== HAT1 (Histone acetyltransferase type B catalytic subunit) in Saccharomyces cerevisiae ==

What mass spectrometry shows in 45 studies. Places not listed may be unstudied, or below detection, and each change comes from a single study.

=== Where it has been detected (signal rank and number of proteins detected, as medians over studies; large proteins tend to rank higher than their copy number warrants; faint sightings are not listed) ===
• cultured cells — rank 1800 of 3800 (43 studies, middle half 1500 to 2200)

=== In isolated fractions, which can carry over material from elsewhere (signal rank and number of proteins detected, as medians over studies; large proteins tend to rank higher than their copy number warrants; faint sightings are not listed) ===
• cultured cells, chromatin — rank 1200 of 4600 (1 study)

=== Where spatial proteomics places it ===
• nucleus — yeast cells

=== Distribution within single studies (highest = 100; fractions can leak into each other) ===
• fractions of cultured cells: cytosol 100, 24,000 g pellet 37, 12,000 g pellet 30, 6,000 g pellet 27, down to 78,000 g pellet 8

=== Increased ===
• Saccharomyces cerevisiae cells | 37 °C for 60 min vs 25 °C, Hsf1-depleted Msn2/4-deleted cells | 1.7-fold (n=3)
• Saccharomyces cerevisiae cells | Hsf1 depletion with Msn2/Msn4 deletion vs wild type, at 37 °C for 60 min | 2.8-fold (n=3)
• clarified lysate of Saccharomyces cerevisiae BY4742 cells from log-phase culture | desiccated and rehydrated soluble fraction vs total lysate | 1.5-fold (n=3)